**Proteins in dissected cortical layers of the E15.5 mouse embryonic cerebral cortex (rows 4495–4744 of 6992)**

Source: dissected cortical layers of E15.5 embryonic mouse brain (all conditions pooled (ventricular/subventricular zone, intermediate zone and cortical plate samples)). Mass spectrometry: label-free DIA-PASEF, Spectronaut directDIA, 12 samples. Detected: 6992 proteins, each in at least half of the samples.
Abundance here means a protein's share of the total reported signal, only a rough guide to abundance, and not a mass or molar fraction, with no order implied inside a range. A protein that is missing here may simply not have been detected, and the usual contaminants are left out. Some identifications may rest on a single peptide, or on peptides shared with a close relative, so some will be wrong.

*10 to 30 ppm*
Aamp; Acox3; Actr6; Aebp2; Ag2; Ahcyl2; Akr1b10; Amotl2; Ankrd49; Ankzf1; Apba2; Aptx; Arl10; Arl5a; Armcx4; Armt1; Arsb; Atn1; Atp8a1; Bace1; Borcs6; Borcs7; Brd8; Bsdc1; Cacna2d2; Capn15; Capn5; Ccdc43; Ccdc85c.
Cd93; Cdc37l1; Cdk17; Cdkn1c; Chaf1b; Churc1; Ciao2a; Ciao3; Cks1b; Cog1; Cog6; Commd4; Cox19; Cpsf4; Csnk2a2ip; Ctr9; Ctu2; Dcaf5; Ddrgk1; Ddx18; Dennd1a; Dffa; Dhx32; Dipk1b; Dnajb4; Dnajc21; Dohh; Dpcd; Dsp.
Dync2h1; E2f4; Eepd1; Efs; Eif4enif1; Elfn1; Elmod2; Evi5; Extl2; Fam169a; Fam193a; Fam20b; Fam89b; Fbh1; Fbll1; Fbxo30; Fgd1; Fkbp15; Frmd5; G6pc3; Gab2; Gamt; Gan; Gbe1; Gigyf1; Gkap1; Gm20498; Gm20671; Golga3.
Golim4; Gpbp1; Gramd1a; Grip1; Gtpbp4; Gxylt1; Hagh; Haus7; Herc2; Ift27; Insm1; Iqcb1; Iscu; Itm2b; Jak1; Kdm5c; Kdsr; Kif2c; Kifc1; Klhl22; Krit1; Las1l; Lgmn; Lims1; Lingo1; Lmf1; Lmna; Lrrfip2; Lrsam1.
Lysmd1; Lzts1; Maco1; Mcfd2; Mdc1; Med18; Med22; Med28; Mef2c; Mgrn1; Mindy1; Mlf2; Mmp15; Mmp17; Mocs2; Mospd1; Mpp3; Mrpl32; Mrpl34; Mrps15; Mrps18c; Nanp; Ncoa6; Ndufaf5; Nell2; Nifk; Nmd3; Nme4; Nnat.
Noc4l; Nrbp2; Nubp1; Nufip2; Nxt1; Ogfod3; Otud4; Paip2; Paip2b; Pard3; Pars2; Pcdh1; Pclo; Pdlim7; Pdzrn4; Pex39; Pfkfb2; Phf21b; Phf23; Pik3r1; Pik3r4; Plod3; Pmf1; Pomgnt2; Prr12; Ptpn5; Ptx3; UPF0538 protein C2orf76 homolog (Q9CRW3); Uncharacterized protein C11orf98 homolog (Q9D937).
Qrsl1; R3hcc1; Rab11fip2; Raf1; Ralgps2; Ranbp6; Rapgef2; Rapgef6; Rb1; Reln; Rem2; Rfx1; Rgs12; Rnf170; Rnf41; Rpp38; Rps27a; Rrp9; Rundc3a; Safb2; Saraf; Sc5d; Scai; Scn3b; Selenoo; Slc25a46; Slc2a3; Slc30a9; Slc33a1.
Slc38a10; Slu7; Smim12; Snx4; Sox4; Sphk2; Spns1; Sppl2a; Sqstm1; Srbd1; Srcap; Stxbp6; Tbcel; Tenm3; Tgoln1/Tgoln2; Thg1l; Tmem131l; Tor1aip2; Tor1b; Trmt1l; Ttc27; Twsg1; Txndc16; Txnrd2; Ube2f; Ubr2; Uck1; Unc119; Utp14a.
Utp15; Utp6; Vars2; Washc2; Washc3; Wdr44; Wnt7b; Wwc1; Xpr1; Zcchc17; Zdhhc13; Zfp37; Zfp41; Zhx2; Zkscan3; Znf24; Znf532; Zswim8.